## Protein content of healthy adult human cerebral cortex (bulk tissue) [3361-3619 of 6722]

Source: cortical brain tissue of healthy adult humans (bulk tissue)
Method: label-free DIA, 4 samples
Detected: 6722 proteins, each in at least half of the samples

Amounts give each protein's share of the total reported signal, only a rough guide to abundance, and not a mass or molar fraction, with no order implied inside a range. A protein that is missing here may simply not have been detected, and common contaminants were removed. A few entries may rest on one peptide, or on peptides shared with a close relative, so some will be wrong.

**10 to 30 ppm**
ANKH
ANO6
ANXA1
ARRB2
CDC42EP2
CDK5RAP3
CEP170
CERS4
CLSTN3
EHD4
FBL
KCNA4
KCNJ10
LRRTM2
MARK3
MICALL1
NHLRC3
PALLD
PNMA8B
PRKAA1
PSMF1
PTPRT
RAB8A
REXO2
RHBDD2
RIMS1
SCN4B
SPR
SRSF11
STRADA
TARS3
TBC1D5
TGFBI
TIMM29
TM9SF2
TMEM38A
TNKS1BP1
WDR17
ZC3H15

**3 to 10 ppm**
AAMDC
ABCG2
ACAP2
ACSF2
ADCK1
ADGRE5
AGO2
AK5
AKTIP
AMIGO1
ANK1
AP4E1
APPL2
ARL6IP5
ARSB
ASCC1
ATAD1
ATP13A1
ATP5PF
B3GAT3
BAG6
BORCS6
BST1
BTD
C2orf49
C2orf69
CACHD1
CACNA1B
CASTOR2
CAVIN2
CBLB
CCDC91
CCDC92
CCSAP
CD14
CD99
CDH19
CDH6
CDH8
CHD4
CHMP2A
CMPK2
COL6A1
COQ5
CORO2A
CORO7
CSK
CSNK1E
CSNK2A2
CUL4A
CYP4X1
DCPS
DDRGK1
DDX19A
DDX23
DENND1A
DENND4B
DOC2A
DOCK4
EIF3E
ELP1
ELP3
EML3
EPHX2
EPM2AIP1
EXOSC3
F2
FAF2
FAM114A2
FBLL1
FBXO44
FKBP15
FOXRED1
FTO
GABRB2
GCLM
GHITM
GLCE
GLDN
GLS2
GLYR1
GNG7
GRSF1
HACE1
HDHD3
HDHD5
HDLBP
HS1BP3
IGBP1
IGKV3D-20
ILK
ISCA1
ISLR
ISLR2
ITGAM
ITSN2
KDSR
LMF2
LRRC8C
LTF
LUC7L2
LYPLA2
MAGI3
MEGF9
Mgu
MIA3
MMAA
MON1B
MPZL1
MRPS18B
MRPS31
MSMO1
MT-ND6
MTX2
MYL6B
NAA10
NDUFAF5
NEU3
NFKB1
NID1
NUDT12
NUDT4
NUP210
NUP54
NUP58
OXSM
PAG1
PAK4
PALM2AKAP2
PARS2
PDCD4
PDGFRB
PECAM1
PFDN4
PLCB3
PLCB4
PLPPR2
POF1B
POGLUT1
PPM1G
PPP2R2C
PRKCB
PRRC2C
PSMB8
PSME3IP1
PSPH
PTCD3
PTP4A2
PTPRN2
PTTG1IP
PUM1
RAB3D
RAB9A
RABEP2
RABGAP1L
RALGAPB
RBBP7
RBM14
RBM39
RCN2
RECQL
RILPL1
RNF123
RNF141
ROCK1
RPAP3
RPL37A
S100A9
SARM1
SBF2
SDCBP
SEC22B
SEC23B
SELENOW
SH2B1
SHANK2
SLAIN2
SLC4A8
SLC7A11
SLMAP
SMARCA5
SMARCD1
SMYD5
SNAP23
SNRPE
SPART
STAC2
STAM2
STARD10
STARD7
STAT3
STAT5B
STK38L
SYNRG
TAPBP
TBC1D4
TERF2
TIMM21
TMC7
TMEM160
TMEM63A
TMEM94
TRAPPC10
TRHDE
TRIO
TRIP12
TSC2
TSPAN5
TXN2
TXNDC9
UBE2B
UBE2G1
UBQLN4
UFC1
UNC13A
UQCRH
VBP1
VIPAS39
VWA7
WDR81